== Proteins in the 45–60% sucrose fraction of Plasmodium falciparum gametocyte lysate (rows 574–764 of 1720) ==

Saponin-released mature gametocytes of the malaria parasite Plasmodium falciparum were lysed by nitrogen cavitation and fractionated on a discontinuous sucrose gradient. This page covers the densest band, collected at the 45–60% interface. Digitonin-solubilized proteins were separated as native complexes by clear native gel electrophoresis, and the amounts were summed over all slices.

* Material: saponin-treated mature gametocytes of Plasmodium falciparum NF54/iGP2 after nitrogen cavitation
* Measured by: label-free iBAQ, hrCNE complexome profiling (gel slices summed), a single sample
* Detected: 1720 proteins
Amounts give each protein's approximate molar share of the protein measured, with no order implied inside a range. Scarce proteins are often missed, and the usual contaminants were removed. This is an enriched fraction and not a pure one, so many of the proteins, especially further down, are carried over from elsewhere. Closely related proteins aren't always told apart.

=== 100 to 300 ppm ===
gene	description
ADA	Adenosine deaminase
AK2	Adenylate kinase 2
ALBA2	DNA/RNA-binding protein ALBA2
CAM	Calmodulin
CLAG3.1	Cytoadherence-linked asexual protein 3.1
FP3	Falcipain-3
PCNA2	Proliferating cell nuclear antigen 2
PF3D7_0102200	Ring-infected erythrocyte surface antigen
PF3D7_0104800	Novel putative transporter 1, putative
PF3D7_0106400	Pre-rRNA-processing protein TSR2, putative
PF3D7_0108700	Secreted ookinete protein, putative
PF3D7_0206700	Adenylosuccinate lyase
PF3D7_0207300	Serine repeat antigen 8
PF3D7_0212000	GDP-fructose:GMP antiporter, putative
PF3D7_0213100	Protein SIS1
PF3D7_0216000	DEAD/DEAH box helicase, putative
PF3D7_0219400.1	Ribosome associated membrane protein RAMP4, putative
PF3D7_0305300	Transporter, putative
PF3D7_0315100	Eukaryotic translation initiation factor 4E
PF3D7_0318100	Stomatin-like protein, putative
PF3D7_0413600	26S protease regulatory subunit 6B, putative
PF3D7_0422000	Steroid dehydrogenase, putative
PF3D7_0505200	Actin-like protein, putative
PF3D7_0507700	Nuclear protein localization protein 4, putative
PF3D7_0517400	FACT complex subunit
PF3D7_0518200	SWIB/MDM2 domain-containing protein
PF3D7_0601900	Uncharacterized protein
PF3D7_0621800	Nascent polypeptide-associated complex subunit alpha, putative
PF3D7_0627500	Protein DJ-1
PF3D7_0629200	DnaJ protein, putative
PF3D7_0707300	Rhoptry-associated membrane antigen
PF3D7_0710600	60S ribosomal protein L34
PF3D7_0812400	Importin subunit alpha
PF3D7_0814000	60S ribosomal protein L13
PF3D7_0816600	Chaperone protein ClpB1
PF3D7_0817900	High mobility group protein B2
PF3D7_0825900	Uncharacterized protein
PF3D7_0904800	Replication protein A1, small
PF3D7_0922600	Glutamine synthetase, putative
PF3D7_0934800	cAMP-dependent protein kinase catalytic subunit
PF3D7_0936600	PRESAN domain-containing protein
PF3D7_1008400	26S protease regulatory subunit 4, putative
PF3D7_1010600	Eukaryotic translation initiation factor 2 subunit beta
PF3D7_1010700	Dolichyl-phosphate-mannose--protein mannosyltransferase, putative
PF3D7_1012400	Hypoxanthine phosphoribosyltransferase
PF3D7_1130100	60S ribosomal protein L38
PF3D7_1132300	Nucleic acid binding protein, putative
PF3D7_1132900	Glycine cleavage system H protein
PF3D7_1134800	Coatomer subunit delta
PF3D7_1135900	3-oxo-5-alpha-steroid 4-dehydrogenase, putative
PF3D7_1138500	Protein phosphatase PPM2
PF3D7_1144000	40S ribosomal protein S21
PF3D7_1213600	Dynein light chain
PF3D7_1217900	PPPDE peptidase domain-containing protein, putative
PF3D7_1219100	Clathrin heavy chain
PF3D7_1219600	Phospholipid-transporting ATPase
PF3D7_1225800	Ubiquitin-activating enzyme E1
PF3D7_1226300	Haloacid dehalogenase-like hydrolase, putative
PF3D7_1230400	ATP-dependent protease subunit ClpQ
PF3D7_1238800	Acyl-CoA synthetase
PF3D7_1241900	Tetratricopeptide repeat protein, putative
PF3D7_1246400	Myosin A tail domain interacting protein
PF3D7_1248900	26S protease regulatory subunit 8, putative
PF3D7_1302000	EMP1-trafficking protein
PF3D7_1306600	V-type proton ATPase subunit H
PF3D7_1311500	26S protease regulatory subunit 7, putative
PF3D7_1323400	60S ribosomal protein L23
PF3D7_1331700	Glutamine--tRNA ligase
PF3D7_1341300	60S ribosomal protein L18-2, putative
PF3D7_1342400	Casein kinase II subunit beta
PF3D7_1361100	Protein transport protein Sec24A
PF3D7_1366600	Signal recognition particle receptor subunit alpha, putative
PF3D7_1369700	U2 small nuclear ribonucleoprotein A, putative
PF3D7_1401300	Epoxide hydrolase 2
PF3D7_1431100	PhIL1 interacting protein PIP2
PF3D7_1435500	Clathrin light chain
PF3D7_1441400	FACT complex subunit SSRP1
PF3D7_1447900	Multidrug resistance protein 2
PF3D7_1455000	Protein phosphatase PPM3, putative
PF3D7_1457300	MA3 domain-containing protein, putative
PF3D7_1460100	FYVE and coiled-coil domain-containing protein
PF3D7_1462300	GTP-binding protein, putative
PF3D7_1463500	Fam-a protein
PF3D7_1474800	Proteasome subunit alpha type-1, putative
PFE0165w	Cofilin/actin-depolymerizing factor homolog 1
PMV	Plasmepsin V
RhopH3	High molecular weight rhoptry protein 3
TRX1	Thioredoxin 1

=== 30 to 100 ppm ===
gene	protein
DPAP1	Dipeptidyl aminopeptidase 1
GluPho	Bifunctional glucose-6-phosphate 1-dehydrogenase/6-phosphogluconolactonase
MAL3P6.3	Probable inorganic pyrophosphatase
PDEdelta	cGMP-specific 3',5'-cyclic phosphodiesterase delta
PF3D7_0109000	Photosensitized INA-labeled protein PHIL1
PF3D7_0109800	Phenylalanine--tRNA ligase
PF3D7_0109950	Uncharacterized protein
PF3D7_0202200	EMP1-trafficking protein
PF3D7_0205900	26S proteasome regulatory subunit RPN1, putative
PF3D7_0208800	ER membrane protein complex subunit 10
PF3D7_0211200	Ras-related protein Rab-5A
PF3D7_0216600	MtN3-like protein
PF3D7_0304500	1-cys-glutaredoxin-like protein-1
PF3D7_0312800	60S ribosomal protein L26, putative
PF3D7_0402400	Uncharacterized protein
PF3D7_0417200	Bifunctional dihydrofolate reductase-thymidylate synthase
PF3D7_0419600	Ran-specific GTPase-activating protein 1, putative
PF3D7_0503800	60S ribosomal protein L31
PF3D7_0505800	Small ubiquitin-related modifier
PF3D7_0509000	Alpha-soluble NSF attachment protein, putative
PF3D7_0518300	Proteasome subunit beta
PF3D7_0521400	SUN domain-containing protein
PF3D7_0527000	DNA replication licensing factor MCM3
PF3D7_0606800	VFT protein
PF3D7_0607400	G-protein associated signal transduction protein, putative
PF3D7_0608600	Uncharacterized protein
PF3D7_0610800	Transketolase
PF3D7_0715800	Drug/metabolite transporter DMT1, putative
PF3D7_0717900	Thioredoxin-like protein
PF3D7_0718500	Prefoldin subunit 3
PF3D7_0721600	40S ribosomal protein S5, putative
PF3D7_0727800	Cation transporting ATPase, putative
PF3D7_0810200	ABC1 family, putative
PF3D7_0810700	Uncharacterized protein
PF3D7_0811600	Uncharacterized protein
PF3D7_0820200	CDP-diacylglycerol--glycerol-3-phosphate 3-phosphatidyltransferase
PF3D7_0823200	RNA-binding protein, putative
PF3D7_0824800	Uncharacterized protein
PF3D7_0829600	Early transcribed membrane protein 8
PF3D7_0830400	CRA domain-containing protein, putative
PF3D7_0904000	GTPase-activating protein, putative
PF3D7_0910100	Exportin-7, putative
PF3D7_1011400	Proteasome subunit beta
PF3D7_1012900	Autophagy-related protein 18
PF3D7_1016100	Uncharacterized protein
PF3D7_1017300.1	Golgi re-assembly stacking protein 1
PF3D7_1019400	60S ribosomal protein L30e, putative
PF3D7_1029400	LEM3/CDC50 family protein, putative
PF3D7_1037100	Pyruvate kinase
PF3D7_1111500	Acylphosphatase
PF3D7_1118500	Nucleolar protein 56, putative
PF3D7_1120100	Phosphoglycerate mutase
PF3D7_1122700	Uncharacterized protein
PF3D7_1124900	60S ribosomal protein L35, putative
PF3D7_1125100	ATP synthase F0 subunit b-like protein, putative
PF3D7_1128400	Bifunctional farnesyl/geranylgeranyl diphosphate synthase
PF3D7_1130400	26S protease regulatory subunit 6A, putative
PF3D7_1135000.1	PQ-loop repeat-containing protein
PF3D7_1206200	Eukaryotic translation initiation factor 3 subunit C
PF3D7_1211400	Heat shock protein DNAJ homologue Pfj4
PF3D7_1213700	DNA-directed RNA polymerases I, II, and III subunit RPABC3
PF3D7_1219000	Formin 2
PF3D7_1237400	Hydrolase, putative
PF3D7_1244600	ADP-ribosylation factor GTPase-activating protein
PF3D7_1252100	Rhoptry neck protein 3
PF3D7_1303000	ATP synthase-associated protein, putative
PF3D7_1304100	DNA ligase
PF3D7_1311100	Meiosis-specific nuclear structural protein 1
PF3D7_1313900	Ankyrin-repeat protein, putative
PF3D7_1315600	CDP-diacylglycerol--inositol 3-phosphatidyltransferase
PF3D7_1325000	U6 snRNA-associated Sm-like protein LSm6, putative
PF3D7_1331600	Very-long-chain (3R)-3-hydroxyacyl-CoA dehydratase
PF3D7_1331800	60S ribosomal protein L23, putative
PF3D7_1333400	AMMECR1 domain-containing protein
PF3D7_1333800	Voldacs domain-containing protein, putative
PF3D7_1334800	MSP7-like protein
PF3D7_1342800	Phosphoenolpyruvate carboxykinase (ATP)
PF3D7_1343700	Kelch protein K13
PF3D7_1356200	Mitochondrial import inner membrane translocase subunit TIM23, putative
PF3D7_1360000	ATP synthase-associated protein, putative
PF3D7_1360900.1	RNA-binding protein, putative
PF3D7_1361600	Fe-S assembly protein IscX, putative
PF3D7_1366800	Phosphatidylserine synthase, putative
PF3D7_1368100	26S proteasome regulatory subunit RPN11, putative
PF3D7_1406300	Glycerophosphodiester phosphodiesterase
PF3D7_1406700	Vacuolar protein sorting-associated protein 29
PF3D7_1417800	DNA replication licensing factor MCM2
PF3D7_1419700	eIF3h_C domain-containing protein
PF3D7_1426000	60S ribosomal protein L21
PF3D7_1436300	Translocon component PTEX150
PF3D7_1438000	Eukaryotic translation initiation factor 2A
PF3D7_1444300	1-acyl-sn-glycerol-3-phosphate acyltransferase, putative
PF3D7_1447400	Uncharacterized protein
PF3D7_1448600	SNARE protein, putative
PF3D7_1448900	Uncharacterized protein
PF3D7_1461900	Valine--tRNA ligase
PF3D7_1466300	26S proteasome regulatory subunit RPN2, putative
PF3D7_1477300	PRESAN domain-containing protein
PFS12P	Surface protein P12p
PMX	Plasmepsin X
PNP	Purine nucleoside phosphorylase
proRS	Proline--tRNA ligase
VPS26	Vacuolar protein sorting-associated protein 26